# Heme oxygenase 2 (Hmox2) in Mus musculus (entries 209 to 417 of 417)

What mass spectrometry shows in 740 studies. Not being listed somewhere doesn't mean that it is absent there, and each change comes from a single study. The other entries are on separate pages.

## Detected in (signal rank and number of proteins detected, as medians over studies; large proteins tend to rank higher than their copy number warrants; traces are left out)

small intestine epithelium [rank 1600 of 4200 (2 studies, 960 to 2300)]
podocytes [rank 1800 of 5500 (2 studies)]
alveolar type 2 cells [rank 1500 of 3700 (1 study)]
tibialis anterior muscle [rank 1100 of 2000 (3 studies, 1100 to 1400)]
ovary [rank 2100 of 6900 (2 studies, 1400 to 2700)]
liver [rank 1800 of 4900 (81 studies, middle half 1500 to 2200)]
naive CD4+ T cells [rank 1200 of 2300 (2 studies, 1000 to 1400)]
left atrium [rank 1800 of 5300 (2 studies, 1400 to 2300)]
3T3-L1 adipocytes [rank 1400 of 3000 (1 study)]
C2C12 cells [rank 2000 of 6100 (2 studies, 1300 to 2600)]
neural retina [rank 2000 of 6200 (2 studies, 1900 to 2100)]
lens [rank 1400 of 3100 (2 studies, 1100 to 1700)]
intestinal epithelial cells [rank 2200 of 7300 (1 study)]
lung fibroblasts [rank 2200 of 7100 (1 study)]
mesangial cells [rank 1500 of 3500 (1 study)]
NCU10K cells [rank 1600 of 3600 (1 study)]
extensor digitorum longus muscle [rank 1500 of 3400 (2 studies, 1100 to 2000)]
preCFU-E bone marrow progenitors [rank 1700 of 4400 (1 study)]
gastruloids [rank 1900 of 5000 (1 study)]
Th17 cells [rank 1800 of 4600 (2 studies, 1300 to 2200)]
gastrocnemius muscle [rank 1500 of 3400 (5 studies, 490 to 1600)]
primary myoblasts [rank 1900 of 5000 (2 studies, 1200 to 2600)]
anterior presomitic mesoderm [rank 2300 of 7500 (1 study)]
lung tumor [rank 1900 of 5000 (2 studies, 1800 to 2000)]
circle of Willis [rank 1700 of 4000 (1 study)]
retina [rank 1800 of 4500 (10 studies, middle half 1400 to 2000)]
embryonic stem cells [rank 1900 of 4900 (26 studies, middle half 1500 to 2400)]
natural killer cells [rank 1800 of 4600 (2 studies, 1500 to 2200)]
flexor digitorum brevis muscle [rank 1100 of 1700 (1 study)]
glomeruli [rank 2700 of 9700 (1 study)]
activated splenocytes [rank 2000 of 5000 (1 study)]
cortical thymic epithelial cells [rank 1500 of 2900 (1 study)]
late 2-cell embryo [rank 2000 of 5200 (2 studies, 1300 to 2800)]
cardiomyocytes [rank 2100 of 5800 (2 studies, 1000 to 3200)]
back skin [rank 1700 of 3600 (1 study)]
rectus femoris muscle [rank 1500 of 2700 (1 study)]
MPC3 cells [rank 1400 of 2500 (1 study)]
skin [rank 1500 of 2700 (3 studies, 920 to 2300)]
somites [rank 2500 of 7500 (1 study)]
stomach [rank 2500 of 7700 (3 studies, 1600 to 2900)]
jejunum [rank 2100 of 5400 (3 studies, 1900 to 2800)]
prostate [rank 1600 of 3100 (2 studies)]
midbrain [rank 2100 of 5100 (1 study)]
blastocyst [rank 1900 of 4300 (2 studies, 1200 to 2600)]
visceral adipose tissue [rank 2300 of 6300 (2 studies, 2000 to 2700)]
late 1-cell embryo [rank 2100 of 5200 (2 studies, 1300 to 3000)]
morula [rank 1700 of 3300 (1 study)]
head [rank 2200 of 5800 (1 study)]
right atrium [rank 2200 of 5500 (2 studies, 1500 to 2900)]
posterior presomitic mesoderm [rank 2600 of 7400 (1 study)]
lung tumor-derived cells [rank 1400 of 2000 (1 study)]
kidney [rank 2200 of 5200 (24 studies, middle half 1500 to 2700)]
muscle [rank 1800 of 3500 (2 studies, 1700 to 1800)]
spinal cord neural stem cells [rank 2200 of 5400 (1 study)]
medial prefrontal cortex [rank 1500 of 2400 (1 study)]
tail tendon [rank 1500 of 2300 (1 study)]
4-cell embryo [rank 1800 of 3600 (2 studies, 740 to 2900)]
embryo [rank 2200 of 5400 (2 studies, 1800 to 2700)]
aorta [rank 2100 of 4400 (3 studies, 2000 to 2600)]
motor cortex [rank 1400 of 2100 (1 study)]
kidney abscess (Mus musculus with Staphylococcus aureus) [rank 1400 of 2100 (1 study)]
colon [rank 1900 of 3700 (10 studies, middle half 1700 to 2300)]
reprogrammed hepatocytes [rank 2000 of 3800 (1 study)]
lineage-negative bone marrow cells [rank 2000 of 4000 (1 study)]
lung adenocarcinoma cells [rank 2400 of 5500 (1 study)]
AML12 cells [rank 2400 of 5800 (2 studies, 2100 to 2800)]
glomerulus [rank 2100 of 4200 (3 studies, 1900 to 2400)]
superior mesenteric artery [rank 1600 of 2400 (1 study)]
sciatic nerve [rank 2600 of 6400 (5 studies, 1300 to 3300)]
kidney medullary cells [rank 2200 of 4200 (1 study)]
pancreatic ductal adenocarcinoma xenograft (Homo sapiens with Mus musculus) [rank 1800 of 2800 (1 study)]
cecum [rank 2200 of 4200 (1 study)]
skin fibroblasts [rank 2500 of 5400 (1 study)]
ileum [rank 2700 of 6100 (1 study)]
blood myeloid cells [rank 2700 of 6000 (1 study)]
Paneth cells [rank 2400 of 4600 (1 study)]
leukemia stem cells [rank 2800 of 6100 (2 studies, 2500 to 3100)]
neocortex [rank 2600 of 5100 (1 study)]
proximal colon [rank 2800 of 5900 (1 study)]
Paneth cells (Mus musculus with Salmonella enterica) [rank 2500 of 4600 (1 study)]
distal colon [rank 2800 of 6000 (1 study)]
8-cell embryo [rank 2300 of 3900 (2 studies, 1000 to 3600)]
cancer-associated fibroblasts [rank 2900 of 5500 (1 study)]
forepaw [rank 2300 of 3500 (1 study)]
inhibitory forebrain neurons [rank 2400 of 3800 (1 study)]
MH22a cells [rank 3100 of 6300 (1 study)]
cortical astrocytes [rank 3200 of 6500 (1 study)]
induced regulatory T cells [rank 2500 of 3800 (1 study)]
submandibular gland [rank 2500 of 3900 (1 study)]
muscle stem cells [rank 3100 of 5900 (2 studies, 2700 to 3500)]
CGR8 cells [rank 3200 of 6000 (1 study)]
sublingual gland [rank 2600 of 3900 (1 study)]
kidney tubules [rank 3300 of 6100 (2 studies, 3100 to 3500)]
cortical cultures (Mus musculus with Human alphaherpesvirus 1) [rank 2700 of 4100 (1 study)]
hippocampal graft (Homo sapiens with Mus musculus) [rank 4100 of 7600 (1 study)]
thoracic aorta [rank 4400 of 7900 (1 study)]
mammary xenograft tumor (Homo sapiens with Mus musculus) [rank 5700 of 8100 (1 study)]

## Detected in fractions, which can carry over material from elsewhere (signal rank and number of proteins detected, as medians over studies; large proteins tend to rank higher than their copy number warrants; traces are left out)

small intestinal epithelial cells, membranes [rank 240 of 6400 (1 study)]
bone marrow, membranes [rank 380 of 8500 (1 study)]
J774 macrophages, light membranes [rank 310 of 3100 (1 study)]
spleen, integral membranes [rank 270 of 2200 (1 study)]
bone marrow-derived macrophages, phagosomes [rank 270 of 2100 (1 study)]
intestine, integral membranes [rank 260 of 1900 (1 study)]
brain, myelin [rank 190 of 1000 (1 study)]
pancreatic cancer cells, cell surface [rank 150 of 590 (1 study)]
GT1-7 cells, light organelle pellet [rank 380 of 3500 (1 study)]
splenic dendritic cells, intracellular compartment [rank 270 of 1500 (1 study)]
GT1-7 cells, mitochondria [rank 420 of 3400 (1 study)]
gonadal white adipocytes, culture medium [rank 610 of 6900 (1 study)]
cerebral cortex, synaptoneurosomes [rank 700 of 8600 (1 study)]
hepatic stellate cells, membranes [rank 520 of 3900 (1 study)]
mesothelial cells, membranes [rank 650 of 6000 (1 study)]
lung, integral membranes [rank 400 of 2200 (1 study)]
hippocampus, autophagic vesicles [rank 380 of 1800 (1 study)]
testis, 80S ribosomes [rank 340 of 1400 (1 study)]
urinary bladder, integral membranes [rank 410 of 1800 (1 study)]
dental epithelium, nucleus [rank 450 of 2000 (1 study)]
hippocampus, synaptosomes [rank 720 of 4800 (3 studies, 680 to 1400)]
bone marrow-derived dendritic cells, phagosomes [rank 510 of 2300 (1 study)]
forebrain, integral membranes [rank 490 of 1900 (1 study)]
heart, membranes [rank 700 of 3800 (2 studies, 660 to 740)]
prefrontal cortex, synaptic membranes [rank 640 of 3100 (1 study)]
brain, membranes [rank 730 of 3900 (3 studies, 640 to 1000)]
cortical neuron soma, soma [rank 940 of 5800 (1 study)]
striatum, synaptosomes [rank 1100 of 7800 (1 study)]
heart, mitochondria [rank 580 of 2000 (1 study)]
cortical neuron neurites, neurites [rank 900 of 4500 (1 study)]
cerebral cortex, synaptosomes [rank 1100 of 6400 (2 studies, 740 to 1500)]
pancreas, soluble fraction [rank 890 of 4000 (1 study)]
inferior colliculus, synaptosome-enriched P2 fraction [rank 970 of 4700 (1 study)]
C2C12 cells, cytoplasm [rank 1200 of 6900 (1 study)]
brain, synaptic vesicles [rank 850 of 3100 (1 study)]
embryonic fibroblasts, membranes [rank 930 of 3700 (1 study)]
brown adipose tissue, mitochondria [rank 1000 of 4300 (1 study)]
hippocampus, synaptic membranes [rank 870 of 2900 (1 study)]
MH-S cells, extracellular vesicles [rank 1100 of 4300 (1 study)]
liver, cytoplasm [rank 1400 of 6600 (1 study)]
lung, nuclear extract [rank 1500 of 7400 (1 study)]
brain microvessels, microvascular fragments [rank 1700 of 9100 (1 study)]
kidney, nuclear extract [rank 1600 of 7200 (1 study)]
liver, nuclear extract [rank 1800 of 6500 (1 study)]
hippocampus, cytosol [rank 2000 of 7800 (1 study)]
cerebral cortex, cytosol [rank 2100 of 8200 (1 study)]

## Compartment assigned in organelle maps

endoplasmic reticulum and golgi apparatus [E14TG2a cells]
endoplasmic reticulum [cortical neurons]

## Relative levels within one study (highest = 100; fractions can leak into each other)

1-cell embryo 100, germinal vesicle oocytes 96, metaphase II oocytes 93, 2-cell embryo 82, down to blastocyst 24
brain 100, liver 61, kidney 52
thymus 100, spleen 45, lung 40, kidney 32
skeletal muscle 100, muscle-tendon junction 98, tendon 46
brain 100, lung 73, small intestine 68, subcutaneous white adipose tissue 67, down to kidney 26
dorsal root ganglion 100, dorsal spinal cord 90, paw skin 68, sciatic nerve 25
fractions of 4T1 cells: 2800 g pellet 100, blebbisomes 98, large extracellular vesicles 96, motile vesicles 39, down to small extracellular vesicles 20

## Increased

aorta arch of adult male Ldlr-/- mice; high-fat diet vs normal chow diet: 4.3-fold (n=5)
cytoplasmic fraction of bone marrow cells from INR leukemic mice co-cultured with bone marrow endothelial cells; Compound 27 Elovl1 inhibitor (5 days) vs vehicle: 1.5-fold (n=3)
brown adipose tissue of adult mice; germline Ucp1 knockout vs wild type: 1.3-fold (n=8)
isolated colonic epithelial cells of mice; epithelial Dhps deletion vs floxed control, both infected with Citrobacter rodentium: 1.6-fold (n=3)
heart of young mice; cardiac-specific Cox10 knockout vs wild type: 1.6-fold (n=5)
immortalized bone-marrow-derived macrophages from mice; Pam3CSK4 (100 ng/mL, 6 h) vs untreated: 2.8-fold (n=3)
kidney of adult mice; unilateral ureteral obstruction vs sham operation: 1.8-fold (n=5)
mitochondria isolated from liver of adult C3H/HeJ mice; DEN-induced tumor vs saline-treated liver: 2.2-fold (n=8)
liver of C57BL/6N-background mice; Apc/Smad4 intestinal cancer cachexia vs wild-type littermates, males: 1.4-fold (n=2)
liver of Ldlr-deficient mice; high-fat diet vs regular chow diet, 6 months: 1.7-fold (n=6)
liver of mice; liver-specific Lonp1 knockout vs wild type: 1.5-fold (n=3)
lung tissue of mice; bleomycin vs saline, in Vcan heterozygous mice: 1.5-fold (n=3)

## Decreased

primary B cells from mouse lymph nodes; activated vs naive: 1.7-fold (n=3)
B cells purified from lymph nodes of adult C57BL/6 mice; anti-CD40 + IL-4 (40 h) vs naive: 1.6-fold (n=3)
B cells purified from lymph nodes of adult C57BL/6 mice; anti-IgM (40 h) vs naive: 1.6-fold (n=3)
B cells purified from lymph nodes of adult C57BL/6 mice; anti-IgM + anti-CD40 (40 h) vs naive: 1.7-fold (n=3)
B cells purified from lymph nodes of adult C57BL/6 mice; anti-IgM + anti-CD40 + IL-4 (40 h) vs naive: 1.8-fold (n=3)
B cells purified from lymph nodes of adult C57BL/6 mice; anti-IgM + IL-4 (40 h) vs naive: 1.9-fold (n=3)
blastocysts from C57BL/6J female x PWK/PhJ male mice, cultured in vitro from 8-cell embryos vs full-grown oocytes of C57BL/6J female mice; blastocyst vs full-grown oocyte: 2.7-fold (n=2)
single pre-implantation mouse embryos; mTOR inhibitor (5 days) vs normal E4.5: 1.5-fold (n=4)
membrane fraction of bone marrow cells from INR leukemic mice co-cultured with bone marrow endothelial cells; Compound 27 Elovl1 inhibitor (7 days) vs vehicle: 4.4-fold (n=3)
bone marrow-derived macrophages from mice; LPS (24 h) vs untreated, wild type: 1.6-fold (n=3)
bone marrow-derived macrophages from mice; LPS (48 h) vs untreated, wild type: 1.7-fold (n=3)
decellularized extracellular matrix of colon from mice; DSS colitis day 80 vs healthy: 2.1-fold (n=5)
mouse E14Tg2a embryonic stem cells; serum/LIF steady state vs 2iL ground state: 1.7-fold (n=3)
mouse E14Tg2a embryonic stem cells; 2iL to serum/LIF for 1 day vs 2iL: 1.7-fold (n=3)
purified monocytic myeloid-derived suppressor cells differentiated ex vivo from bone marrow of C57BL/6 mice vs ex vivo differentiated bone marrow-derived myeloid cells of C57BL/6 mice cultured in B16F0-MCSF conditioned medium; monocytic MDSC vs TAM: 2-fold (n=3)
mouse NIH-3T3 fibroblasts; valinomycin vs vehicle: 2.1-fold (n=3)
mouse NIH/3T3 fibroblasts; cycloheximide vs control: 1.8-fold (n=4)
testis of 11-month-old male mice; human aromatase overexpression (AROM+) vs wild type: 1.6-fold (n=3)
testes of adult mice; Mov10l1 conditional knockout vs littermate control: 3.3-fold (n=5)
testis of six-week-old male C57 mice; NHWD870 (4 mg/kg, 3 weeks) vs untreated: 1.4-fold (n=3)

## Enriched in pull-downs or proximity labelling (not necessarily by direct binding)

streptavidin pull-downs of V5-FZD4-BioID from mouse bEnd.3 brain endothelial cells vs streptavidin pull-downs of GFP-BioID from mouse bEnd.3 brain endothelial cells; FZD4-BioID pull-down vs GFP-BioID pull-down: 7.7-fold (n=2)
Strep-Tactin pull-downs from short-term expanded primary CD4+ T cells of mice; CD5-OST pull-down vs wild-type control pull-down, anti-CD3 and anti-CD4 stimulation for 30 s: quantified only in CD5 30 s (n=3)
Strep-Tactin pull-downs from short-term expanded primary CD4+ T cells of mice; CD5-OST pull-down vs wild-type control pull-down, anti-CD3 and anti-CD4 stimulation for 120 s: quantified only in CD5 120 s (n=3)
Strep-Tactin pull-downs from short-term expanded primary CD4+ T cells of mice; CD5-OST pull-down vs wild-type control pull-down, anti-CD3 and anti-CD4 stimulation for 300 s: quantified only in CD5 300 s (n=3)
Strep-Tactin pull-downs from short-term expanded primary CD4+ T cells of mice; CD5-OST pull-down vs wild-type control pull-down, pervanadate for 300 s: quantified only in CD5 pervanadate (n=3)
streptavidin pull-downs from L3-L5 dorsal root ganglia of adult mice fed biotin water; Advillin-Cre TurboID vs Cre-negative control, both given biotin water: 4.9-fold (n=8)
streptavidin enrichments from pieces of mouse liver incubated with clickable probes; probe 3aa-labelled enrichment vs no-probe control: 2.7-fold (n=6)
streptavidin enrichments from pieces of mouse liver incubated with clickable probes; probe 3ga-labelled enrichment vs no-probe control: 2.6-fold (n=6)
streptavidin enrichments from pieces of mouse liver incubated with clickable probes; probe 3ha-labelled enrichment vs no-probe control: 2.7-fold (n=6)

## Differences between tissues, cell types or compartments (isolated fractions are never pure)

extracellular vesicles from mouse 4T1 breast cancer cells; MoVes vs small EVs: 2.2-fold higher (n=3)
extracellular vesicles from mouse 4T1 breast cancer cells; MoVes vs large EVs: 2.4-fold lower (n=3)
Mus musculus; GFP-positive interneurons vs GFP-negative cells, both from sham mice: 2-fold lower (n=6)
Mus musculus; GFP-positive interneurons vs GFP-negative cells, both sham: 2.4-fold lower (n=6)
Mus musculus; kidney vs brain: 1.9-fold lower (n=2)
Mus musculus; kidney vs brain: 1.7-fold lower (n=2)
Mus musculus; liver vs brain: 1.6-fold lower (n=2)
Mus musculus nuclear extract; lung vs liver, ZT7: 1.7-fold higher (n=3)
Mus musculus; podocytes vs endothelial cells: 2.2-fold lower (n=5)
Mus musculus; outer nuclear layer vs photoreceptor segments, in control mice: 2.9-fold higher (n=6)
Mus musculus T-cell blasts; TIS vs parental cell lysate: 1.9-fold lower (n=3)
Mus musculus T-cell blasts; exosomes vs parental cell lysate: 10-fold lower (n=3)
soleus muscle of mice, dissected into parts; tendon vs muscle-tendon junction: 2.3-fold lower (n=4)
Mus musculus; thymus vs spleen: 1.7-fold higher (n=3)

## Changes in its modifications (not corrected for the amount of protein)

S2 and/or S3 phosphorylation (O70252): mouse Ba/F3 pro-B cells expressing JAK2 V617F; Ybx1 shRNA knockdown vs non-targeting shRNA: 1.7-fold lower (n=4)